# Equus caballus SUMF2 – Isoform of A0A5F5PKF2, Sulfatase modifying factor 2

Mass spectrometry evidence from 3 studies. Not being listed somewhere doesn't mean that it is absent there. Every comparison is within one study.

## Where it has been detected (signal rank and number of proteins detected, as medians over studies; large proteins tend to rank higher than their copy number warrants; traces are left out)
  left atrium — no. 1600 of 2500 (1 study)
  myofibroblasts — no. 2000 of 3200 (1 study)
  right atrium — no. 2000 of 3000 (1 study)